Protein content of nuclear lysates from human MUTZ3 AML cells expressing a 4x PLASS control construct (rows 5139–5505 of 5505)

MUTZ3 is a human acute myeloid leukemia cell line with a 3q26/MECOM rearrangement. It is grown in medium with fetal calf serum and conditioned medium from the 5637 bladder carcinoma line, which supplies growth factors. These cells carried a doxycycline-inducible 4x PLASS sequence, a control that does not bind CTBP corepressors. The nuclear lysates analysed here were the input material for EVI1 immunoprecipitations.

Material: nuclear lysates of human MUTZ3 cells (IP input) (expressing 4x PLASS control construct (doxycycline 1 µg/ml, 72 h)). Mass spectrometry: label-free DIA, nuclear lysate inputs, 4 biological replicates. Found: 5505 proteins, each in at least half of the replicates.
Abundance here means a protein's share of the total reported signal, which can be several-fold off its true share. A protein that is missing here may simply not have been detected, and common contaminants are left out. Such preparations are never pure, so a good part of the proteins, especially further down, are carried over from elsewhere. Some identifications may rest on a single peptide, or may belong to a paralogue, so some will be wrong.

rank	gene	share (ppm)	detected_in
5139	CDC42BPA	1.2	3/4
5140	NRDC	1.2	4/4
5141	LZTR1	1.2	3/4
5142	NPR3	1.2	4/4
5143	TMEM177	1.2	2/4
5144	NEU3	1.2	3/4
5145	PTDSS2	1.2	2/4
5146	TSPYL1	1.2	3/4
5147	LACTB2	1.2	2/4
5148	CEMIP2	1.2	3/4
5149	C16orf54	1.2	3/4
5150	BCORL1	1.2	4/4
5151	ADCY7	1.2	3/4
5152	EPSTI1	1.1	2/4
5153	COL1A2	1.1	2/4
5154	TWNK	1.1	3/4
5155	MPI	1.1	3/4
5156	UBIAD1	1.1	2/4
5157	HEATR3	1.1	4/4
5158	GGT5	1.1	2/4
5159	ETV6	1.1	2/4
5160	PPTC7	1.1	3/4
5161	BUB1B	1.1	3/4
5162	CNOT2	1.1	3/4
5163	TICRR	1.1	4/4
5164	CENPB	1.1	2/4
5165	TTC1	1.1	3/4
5166	B4GALT7	1.1	4/4
5167	APOL2	1.1	4/4
5168	TMEM41A	1.1	3/4
5169	NSDHL	1.1	3/4
5170	DCP1B	1.1	4/4
5171	SMG6	1.1	4/4
5172	RLF	1.1	2/4
5173	CEP83	1.1	4/4
5174	ERAP2	1.1	2/4
5175	TANK	1.1	2/4
5176	PLSCR1	1.1	2/4
5177	COL1A1	1.1	2/4
5178	IDUA	1.1	3/4
5179	GLMN	1	2/4
5180	ASXL1	1	2/4
5181	LCMT2	1	2/4
5182	RELA	1	2/4
5183	TDRD15	1	4/4
5184	GPN1	1	3/4
5185	FNTA	1	2/4
5186	AGPAT1	1	2/4
5187	DVL2/DVL3	1	4/4
5188	CYP20A1	1	4/4
5189	SDHAF1	0.99	3/4
5190	MTOR	0.99	3/4
5191	MSRA	0.99	2/4
5192	MDM1	0.98	2/4
5193	L2HGDH	0.98	2/4
5194	PIKFYVE	0.97	4/4
5195	CHURC1	0.97	4/4
5196	EIF4EBP2	0.97	3/4
5197	NCDN	0.97	2/4
5198	GLUL	0.97	4/4
5199	TOLLIP	0.96	3/4
5200	PLAU	0.94	4/4
5201	LDAH	0.94	2/4
5202	TIMELESS	0.94	2/4
5203	PDXP	0.93	2/4
5204	RAD54L2	0.93	4/4
5205	SLC25A32	0.93	4/4
5206	SLC35B1	0.92	2/4
5207	UBE3A	0.92	3/4
5208	EMC6	0.92	2/4
5209	RSF1	0.92	4/4
5210	CNOT11	0.92	4/4
5211	SCFD2	0.91	4/4
5212	VTI1A	0.91	4/4
5213	ALG2	0.91	2/4
5214	CEP68	0.9	3/4
5215	STK32B	0.9	4/4
5216	PLEKHG3	0.9	3/4
5217	RPS6KA3	0.89	2/4
5218	ZEB1	0.88	3/4
5219	VNN2	0.88	2/4
5220	ELMOD2	0.88	2/4
5221	NHSL3	0.88	3/4
5222	NFAT5	0.88	3/4
5223	ATP6V1D	0.87	3/4
5224	GOLM2	0.87	3/4
5225	BBC3	0.87	2/4
5226	STK3	0.87	4/4
5227	SIRT7	0.86	2/4
5228	ZFPM1	0.86	4/4
5229	SLC30A1	0.86	2/4
5230	OXCT1	0.86	2/4
5231	TSR3	0.86	4/4
5232	RAD51	0.86	2/4
5233	HEATR5B	0.85	2/4
5234	SLC25A36	0.85	4/4
5235	DNAH7	0.85	4/4
5236	BNIP2	0.85	2/4
5237	DNAJB4	0.85	4/4
5238	HIC2	0.84	3/4
5239	DYNC2H1	0.84	4/4
5240	INO80D	0.83	3/4
5241	NUDT4B/NUDT10/NUDT11/…	0.83	3/4
5242	ACOT8	0.82	2/4
5243	ERLIN1	0.82	3/4
5244	MUL1	0.82	3/4
5245	C4B_2	0.81	2/4
5246	ST7	0.8	2/4
5247	MPZL1	0.79	2/4
5248	COMMD7	0.79	3/4
5249	CIAO3/NARF	0.79	2/4
5250	MZT1	0.79	2/4
5251	SLC25A35	0.78	2/4
5252	ALDH1B1	0.78	2/4
5253	CEBPG	0.77	4/4
5254	HIKESHI	0.76	2/4
5255	DMGDH	0.75	3/4
5256	KLC1	0.75	3/4
5257	ZNF597	0.75	4/4
5258	NDUFAB1	0.75	2/4
5259	WASHC4	0.75	3/4
5260	DGCR6/DGCR6L	0.75	3/4
5261	RASAL3	0.75	2/4
5262	WASH6P	0.74	4/4
5263	TRANK1	0.74	4/4
5264	DNPEP	0.74	3/4
5265	SIL1	0.74	2/4
5266	MTFR1L	0.73	2/4
5267	CACNA2D1	0.73	4/4
5268	PHYH	0.72	2/4
5269	NAA40	0.72	2/4
5270	FN3KRP	0.71	4/4
5271	APLF	0.71	4/4
5272	XPO4	0.71	2/4
5273	BNIP3	0.71	4/4
5274	ZNF581	0.7	3/4
5275	GUK1	0.7	2/4
5276	ITGB3	0.7	3/4
5277	TIGAR	0.7	2/4
5278	ACY1	0.7	3/4
5279	PARP16	0.69	2/4
5280	CARNMT1	0.69	4/4
5281	MON1B	0.68	3/4
5282	ZNHIT2	0.68	4/4
5283	DAB2	0.68	3/4
5284	CBLB	0.68	4/4
5285	PPP4R3B	0.67	3/4
5286	ZNF664	0.66	3/4
5287	PHF11	0.66	3/4
5288	ALG9	0.66	2/4
5289	GALNT6	0.66	2/4
5290	RPL26L1	0.65	2/4
5291	TUBB8	0.65	2/4
5292	STX18	0.65	3/4
5293	SMPD2	0.65	2/4
5294	EPHB4	0.65	2/4
5295	AKT2	0.65	3/4
5296	NAXD	0.64	2/4
5297	IFT140	0.64	4/4
5298	TMEM258	0.64	2/4
5299	IDI1	0.63	2/4
5300	C3orf38	0.63	3/4
5301	UBE3C	0.63	2/4
5302	PLEKHA2	0.63	2/4
5303	REEP6	0.62	2/4
5304	UCK2/UCK1	0.62	2/4
5305	DGKE	0.62	3/4
5306	ACOX3	0.62	3/4
5307	TOMM5	0.61	2/4
5308	CNEP1R1	0.61	3/4
5309	ZNF16/ZNF211	0.61	3/4
5310	SDR39U1	0.61	2/4
5311	GTSF1	0.6	2/4
5312	TSNAX	0.6	2/4
5313	STX16	0.6	3/4
5314	DIP2A	0.58	2/4
5315	IPO8	0.58	3/4
5316	UBE2O	0.57	2/4
5317	TDRKH	0.57	2/4
5318	NIF3L1	0.56	2/4
5319	FAM169A	0.56	3/4
5320	TPMT	0.56	2/4
5321	ZFYVE19	0.55	2/4
5322	OGFOD1	0.55	2/4
5323	ZFYVE26	0.55	3/4
5324	ECT2	0.55	4/4
5325	TMEM50B	0.55	2/4
5326	ATP11C	0.54	2/4
5327	YIPF5	0.54	2/4
5328	ATXN1L	0.54	2/4
5329	ICMT	0.54	3/4
5330	PI4KB	0.54	2/4
5331	PDCL	0.54	3/4
5332	TCEA2	0.53	3/4
5333	CNOT7	0.52	3/4
5334	RASA1	0.52	3/4
5335	LYSMD2	0.52	2/4
5336	RECK	0.52	2/4
5337	WDR35	0.52	4/4
5338	ASL	0.51	2/4
5339	CASP9	0.5	3/4
5340	ELP1	0.5	3/4
5341	RAB27A	0.5	2/4
5342	SKIL	0.5	2/4
5343	ANKRD28	0.5	2/4
5344	PTCD2	0.5	4/4
5345	SLC1A4	0.5	3/4
5346	PDGFRA	0.49	2/4
5347	DGUOK	0.48	2/4
5348	ANGEL2	0.48	2/4
5349	NAF1	0.48	2/4
5350	TCEAL1	0.48	3/4
5351	OFD1	0.48	2/4
5352	P2RY8	0.48	3/4
5353	NUB1	0.48	2/4
5354	C5orf24	0.47	4/4
5355	NDUFAF6	0.47	3/4
5356	MTRF1L	0.47	3/4
5357	MAFF	0.47	3/4
5358	PIP5K1C	0.47	3/4
5359	GPAM	0.47	3/4
5360	PRMT3	0.46	2/4
5361	OS9	0.46	3/4
5362	ZNF875	0.46	2/4
5363	HMGXB3	0.46	2/4
5364	ACBD5	0.46	4/4
5365	TGOLN2	0.45	2/4
5366	PDE6A	0.45	2/4
5367	IQGAP3	0.45	3/4
5368	PRSS41/PRSS21	0.44	3/4
5369	LIMA1	0.44	3/4
5370	SH2D1A	0.44	4/4
5371	CNOT6L/CNOT6	0.43	4/4
5372	CCDC93	0.43	4/4
5373	RAD54L	0.43	2/4
5374	PPM1B	0.43	2/4
5375	EPHA4	0.41	3/4
5376	ZBTB11	0.41	3/4
5377	TCF4	0.41	2/4
5378	ITM2B	0.4	2/4
5379	ZFAT	0.4	3/4
5380	EHBP1	0.4	4/4
5381	SLC38A1	0.39	2/4
5382	ERG28	0.39	2/4
5383	BAG4	0.39	2/4
5384	TACC3	0.39	2/4
5385	TRAPPC2/TRAPPC2B	0.38	3/4
5386	TRMT61B	0.38	3/4
5387	TBC1D15	0.38	2/4
5388	AAK1	0.38	2/4
5389	SMTN	0.37	2/4
5390	SLC35F6	0.37	2/4
5391	GPR180	0.36	3/4
5392	MFSD10	0.36	2/4
5393	INPP4A	0.36	2/4
5394	ZNF219	0.36	3/4
5395	USP16	0.36	4/4
5396	KDM6B	0.36	2/4
5397	PFN3	0.36	2/4
5398	DNASE2	0.36	2/4
5399	HOMER1	0.36	2/4
5400	SPIN4	0.35	2/4
5401	TCF7L2	0.35	2/4
5402	DCLRE1A	0.34	3/4
5403	NAGK	0.34	2/4
5404	MBOAT1	0.33	3/4
5405	MCTP2	0.32	2/4
5406	UBAC1	0.32	2/4
5407	MYNN	0.32	3/4
5408	WDR83OS	0.32	3/4
5409	ASF1B	0.32	2/4
5410	TEAD4	0.32	2/4
5411	UBE2F	0.31	2/4
5412	ZPR1	0.31	2/4
5413	PRRC2B	0.31	2/4
5414	NPRL3	0.31	3/4
5415	ATP8B4	0.31	2/4
5416	FHIP2A	0.3	2/4
5417	CEP290	0.3	4/4
5418	PCYOX1	0.3	2/4
5419	LAGE3	0.3	2/4
5420	MLLT10	0.29	4/4
5421	HHEX	0.29	2/4
5422	PROS1	0.29	2/4
5423	PI4K2A	0.28	2/4
5424	TRPV2	0.28	3/4
5425	ITPKB	0.28	3/4
5426	CERT1	0.28	2/4
5427	FADS1	0.28	3/4
5428	BCAP29	0.28	2/4
5429	SEC16A	0.28	2/4
5430	KCTD10	0.27	2/4
5431	FXYD5	0.27	2/4
5432	ASAP2/ASAP1	0.27	2/4
5433	MAP1A	0.27	2/4
5434	MTBP	0.26	2/4
5435	ENPP2	0.26	2/4
5436	UBTD2	0.26	2/4
5437	PRPS2	0.25	3/4
5438	SGK3	0.25	2/4
5439	SIGLEC5/SIGLEC14	0.25	2/4
5440	PLCL2	0.25	3/4
5441	TTK	0.24	2/4
5442	MMS22L	0.24	2/4
5443	LIMD1	0.24	2/4
5444	RAP1GAP2	0.23	3/4
5445	HINT2	0.23	2/4
5446	CD101	0.23	3/4
5447	TLNRD1	0.22	2/4
5448	CRIP2	0.22	4/4
5449	INSR	0.22	2/4
5450	HGS	0.22	2/4
5451	TOPORS	0.21	2/4
5452	PEX19	0.2	2/4
5453	CERS5	0.2	2/4
5454	KLF3	0.2	2/4
5455	FCHSD2	0.2	2/4
5456	TGFBR1	0.19	3/4
5457	PGAP2	0.18	2/4
5458	LAMC1	0.18	2/4
5459	BLOC1S3	0.18	2/4
5460	GBE1	0.17	2/4
5461	ATG12	0.16	2/4
5462	GEMIN4	0.15	2/4
5463	LTN1	0.15	2/4
5464	RNF170	0.14	2/4
5465	TSPYL2	0.14	3/4
5466	TNIP1	0.13	2/4
5467	MYCBP2	0.13	2/4
5468	HTT	0.13	2/4
5469	KRTCAP2	0.12	2/4
5470	TJAP1	0.11	2/4
5471	POLR3B	0.11	2/4
5472	PDP1	0.1	2/4
5473	TBCD	0.1	3/4
5474	FN1	0.1	2/4
5475	WASHC3	0.1	2/4
5476	CAVIN2	0.098	2/4
5477	PPP1R13B	0.097	2/4
5478	ZFHX2	0.096	4/4
5479	ZNF138	0.093	3/4
5480	SCARB2	0.09	2/4
5481	AMPD3	0.083	2/4
5482	MPND	0.079	2/4
5483	CLEC16A	0.078	2/4
5484	PLEKHA1	0.076	2/4
5485	SOX4	0.075	2/4
5486	SEMA7A	0.073	2/4
5487	TET1	0.065	2/4
5488	RAB4A	0.06	2/4
5489	CACNA1H	0.058	2/4
5490	ERICH1	0.05	2/4
5491	EGFL7	0.039	2/4
5492	ZFY	0.035	2/4
5493	MAGED2	0.031	2/4
5494	ZNF786	0.023	2/4
5495	DCLRE1C	0.023	3/4
5496	MIA2	0.012	2/4
5497	RSAD1	0.012	2/4
5498	LAMB4	0.0071	3/4
5499	GCLC	0.00087	3/4
5500	CCDC178	0.00028	4/4
5501	ZMYM6	0.00025	4/4
5502	NPC1L1	0.0002	3/4
5503	UBA3	0.000099	2/4
5504	RLIG1	0.000098	2/4
5505	CTNNA2	0.000043	2/4